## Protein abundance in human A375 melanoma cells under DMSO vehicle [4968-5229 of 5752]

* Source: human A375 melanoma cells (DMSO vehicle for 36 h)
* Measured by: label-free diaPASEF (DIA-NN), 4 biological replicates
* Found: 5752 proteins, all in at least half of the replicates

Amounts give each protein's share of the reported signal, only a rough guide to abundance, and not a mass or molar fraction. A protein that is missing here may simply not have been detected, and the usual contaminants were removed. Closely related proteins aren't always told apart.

| Rank | Gene name | Amount (ppm) |
| --- | --- | --- |
| 4968 | TRADD | 19 |
| 4969 | NUDT12 | 19 |
| 4970 | PINX1 | 19 |
| 4971 | ALDH5A1 | 19 |
| 4972 | PTPRF | 19 |
| 4973 | TNFRSF10A | 19 |
| 4974 | PI4KA | 19 |
| 4975 | RICTOR | 19 |
| 4976 | SYNJ2 | 19 |
| 4977 | BAG4 | 19 |
| 4978 | UQCC4 | 19 |
| 4979 | LPIN1 | 19 |
| 4980 | MSL1 | 18 |
| 4981 | SLC25A32 | 18 |
| 4982 | TAF10 | 18 |
| 4983 | ALG13 | 18 |
| 4984 | TMEM259 | 18 |
| 4985 | NSRP1 | 18 |
| 4986 | CDC45 | 18 |
| 4987 | PCGF2 | 18 |
| 4988 | ABRACL | 18 |
| 4989 | CAMK2G | 18 |
| 4990 | FIGNL1 | 18 |
| 4991 | PARP12 | 18 |
| 4992 | QNG1 | 18 |
| 4993 | MAP3K4 | 18 |
| 4994 | HOMER1 | 18 |
| 4995 | NEFL | 18 |
| 4996 | SSX2 | 18 |
| 4997 | HIRA | 18 |
| 4998 | UNC93B1 | 18 |
| 4999 | E2F6 | 18 |
| 5000 | SUPT4H1 | 18 |
| 5001 | PRDM10 | 18 |
| 5002 | RALBP1 | 18 |
| 5003 | ARFGAP3 | 18 |
| 5004 | TRABD | 18 |
| 5005 | CCNB2 | 18 |
| 5006 | SMG6 | 18 |
| 5007 | ZFYVE16 | 18 |
| 5008 | EEF1AKMT2 | 18 |
| 5009 | PBX1 | 18 |
| 5010 | TUBGCP6 | 18 |
| 5011 | RBM47 | 18 |
| 5012 | SAMD9 | 18 |
| 5013 | SYTL5 | 18 |
| 5014 | WDR91 | 18 |
| 5015 | TUBE1 | 18 |
| 5016 | HMGCL | 18 |
| 5017 | TIMM29 | 18 |
| 5018 | TAF5 | 18 |
| 5019 | DNAJB12 | 18 |
| 5020 | GCC1 | 18 |
| 5021 | PHF21A | 18 |
| 5022 | ZWINT | 18 |
| 5023 | GRAMD1B | 18 |
| 5024 | SHOC2 | 18 |
| 5025 | PEX1 | 18 |
| 5026 | TFAP4 | 18 |
| 5027 | TTC13 | 18 |
| 5028 | LMO7 | 18 |
| 5029 | ALKBH3 | 18 |
| 5030 | DGCR8 | 18 |
| 5031 | ZNHIT6 | 18 |
| 5032 | ZFP36L1 | 18 |
| 5033 | BRMS1 | 18 |
| 5034 | ANKRD40 | 18 |
| 5035 | DMAC2 | 18 |
| 5036 | AFTPH | 18 |
| 5037 | MBD1 | 18 |
| 5038 | LRP6 | 18 |
| 5039 | TCEAL4 | 18 |
| 5040 | CSNK1G3 | 18 |
| 5041 | SMG5 | 18 |
| 5042 | KBTBD2 | 18 |
| 5043 | MIOS | 18 |
| 5044 | AKAP13 | 18 |
| 5045 | SESN2 | 18 |
| 5046 | ALKBH8 | 18 |
| 5047 | LIX1L | 18 |
| 5048 | FPGS | 18 |
| 5049 | MARF1 | 18 |
| 5050 | RRN3 | 18 |
| 5051 | RLBP1 | 17 |
| 5052 | DOLPP1 | 17 |
| 5053 | PGS1 | 17 |
| 5054 | CEP44 | 17 |
| 5055 | KDM6A | 17 |
| 5056 | FRMD6 | 17 |
| 5057 | WLS | 17 |
| 5058 | PAGR1 | 17 |
| 5059 | NAGLU | 17 |
| 5060 | INTS12 | 17 |
| 5061 | SLITRK6 | 17 |
| 5062 | STARD3 | 17 |
| 5063 | SDSL | 17 |
| 5064 | PXYLP1 | 17 |
| 5065 | MUS81 | 17 |
| 5066 | TRIO | 17 |
| 5067 | GCAT | 17 |
| 5068 | SCAF1 | 17 |
| 5069 | ASXL2 | 17 |
| 5070 | GGPS1 | 17 |
| 5071 | SPICE1 | 17 |
| 5072 | DENND4B | 17 |
| 5073 | STX3 | 17 |
| 5074 | MKNK1 | 17 |
| 5075 | ITGB4 | 17 |
| 5076 | R3HDM1 | 17 |
| 5077 | KMT2D | 17 |
| 5078 | ACOT8 | 17 |
| 5079 | FEM1B | 17 |
| 5080 | WWP2 | 17 |
| 5081 | RAD51C | 17 |
| 5082 | MAU2 | 17 |
| 5083 | NEU1 | 17 |
| 5084 | SMG7 | 17 |
| 5085 | VAT1L | 17 |
| 5086 | TAF1B | 17 |
| 5087 | MED28 | 17 |
| 5088 | SNAPC4 | 17 |
| 5089 | ZNF609 | 17 |
| 5090 | CINP | 17 |
| 5091 | B3GLCT | 17 |
| 5092 | STING1 | 17 |
| 5093 | TRIB3 | 17 |
| 5094 | AEBP2 | 17 |
| 5095 | AKAP11 | 17 |
| 5096 | TNFAIP2 | 17 |
| 5097 | GPC6 | 17 |
| 5098 | AP4B1 | 17 |
| 5099 | TRMT13 | 17 |
| 5100 | ZYG11B | 17 |
| 5101 | APOBEC3C | 17 |
| 5102 | ASAP1 | 17 |
| 5103 | TMEM120A | 17 |
| 5104 | DLGAP5 | 17 |
| 5105 | DCP2 | 17 |
| 5106 | NMNAT1 | 17 |
| 5107 | CDCA8 | 17 |
| 5108 | MSL2 | 17 |
| 5109 | TIMM10B | 17 |
| 5110 | NFRKB | 17 |
| 5111 | COA1 | 17 |
| 5112 | STK38 | 17 |
| 5113 | L3MBTL2 | 17 |
| 5114 | L3MBTL3 | 17 |
| 5115 | HLA-DQB1 | 17 |
| 5116 | IPO13 | 16 |
| 5117 | CNNM4 | 16 |
| 5118 | STN1 | 16 |
| 5119 | ACAD10 | 16 |
| 5120 | DGAT1 | 16 |
| 5121 | DUS1L | 16 |
| 5122 | ZNF281 | 16 |
| 5123 | YEATS2 | 16 |
| 5124 | TBC1D2B | 16 |
| 5125 | RARS2 | 16 |
| 5126 | TSR2 | 16 |
| 5127 | SATB2 | 16 |
| 5128 | WDR45B | 16 |
| 5129 | SFN | 16 |
| 5130 | ZZEF1 | 16 |
| 5131 | BLOC1S4 | 16 |
| 5132 | MLYCD | 16 |
| 5133 | GLTP | 16 |
| 5134 | CASP4 | 16 |
| 5135 | RAB38 | 16 |
| 5136 | TCF25 | 16 |
| 5137 | STAT6 | 16 |
| 5138 | STARD13 | 16 |
| 5139 | RAB28 | 16 |
| 5140 | CCNL1 | 16 |
| 5141 | SELENOS | 16 |
| 5142 | WDR89 | 16 |
| 5143 | AIRIM | 16 |
| 5144 | TPBG | 16 |
| 5145 | CACTIN | 16 |
| 5146 | RBM45 | 16 |
| 5147 | ANO10 | 16 |
| 5148 | RSAD1 | 16 |
| 5149 | LRP1 | 16 |
| 5150 | NFX1 | 16 |
| 5151 | SOS1 | 16 |
| 5152 | RUNX1 | 16 |
| 5153 | HMGN5 | 16 |
| 5154 | TCAF2 | 16 |
| 5155 | PHRF1 | 16 |
| 5156 | FBXO28 | 16 |
| 5157 | DNAJC16 | 16 |
| 5158 | SLC30A5 | 16 |
| 5159 | RABL2B/RABL2A | 16 |
| 5160 | VWA8 | 16 |
| 5161 | SCO2 | 16 |
| 5162 | PHKA1 | 16 |
| 5163 | THTPA | 16 |
| 5164 | DGKA | 16 |
| 5165 | ARHGEF18 | 16 |
| 5166 | DVL3 | 16 |
| 5167 | NUMBL | 16 |
| 5168 | VRK2 | 16 |
| 5169 | HUS1 | 16 |
| 5170 | C1orf50 | 16 |
| 5171 | INPP5K | 16 |
| 5172 | TRIM41 | 16 |
| 5173 | EPHB4 | 16 |
| 5174 | LCP1 | 16 |
| 5175 | GTPBP2 | 16 |
| 5176 | VEZT | 16 |
| 5177 | MGMT | 16 |
| 5178 | MACO1 | 15 |
| 5179 | AP5Z1 | 15 |
| 5180 | ROBO1 | 15 |
| 5181 | KCTD10 | 15 |
| 5182 | TAF8 | 15 |
| 5183 | CAPN5 | 15 |
| 5184 | PDZD8 | 15 |
| 5185 | TENM3 | 15 |
| 5186 | CHD3 | 15 |
| 5187 | AGFG2 | 15 |
| 5188 | PTPN14 | 15 |
| 5189 | ENOSF1 | 15 |
| 5190 | TSPYL1 | 15 |
| 5191 | GLRX2 | 15 |
| 5192 | KLHL18 | 15 |
| 5193 | TIMM17A | 15 |
| 5194 | PRMT9 | 15 |
| 5195 | IFT140 | 15 |
| 5196 | PCOLCE | 15 |
| 5197 | ABHD16A | 15 |
| 5198 | EHHADH | 15 |
| 5199 | ESPL1 | 15 |
| 5200 | ARL15 | 15 |
| 5201 | DEGS1 | 15 |
| 5202 | RNASEH1 | 15 |
| 5203 | NCOA7 | 15 |
| 5204 | SLC25A25 | 15 |
| 5205 | ITPRIP | 15 |
| 5206 | HERC1 | 15 |
| 5207 | GALNS | 15 |
| 5208 | WIPF2 | 15 |
| 5209 | ATF2 | 15 |
| 5210 | NAXD | 15 |
| 5211 | PHKB | 15 |
| 5212 | PIK3CB | 15 |
| 5213 | CHD2 | 15 |
| 5214 | PRKRIP1 | 15 |
| 5215 | MED11 | 15 |
| 5216 | CALCOCO2 | 15 |
| 5217 | STK11IP | 15 |
| 5218 | METTL5 | 15 |
| 5219 | DEPDC7 | 15 |
| 5220 | MRFAP1L2 | 15 |
| 5221 | KATNA1 | 15 |
| 5222 | FBXO38 | 15 |
| 5223 | HS2ST1 | 15 |
| 5224 | NAA80 | 15 |
| 5225 | WDR47 | 15 |
| 5226 | PARS2 | 15 |
| 5227 | TMPPE | 15 |
| 5228 | ATAD5 | 15 |
| 5229 | MTM1 | 15 |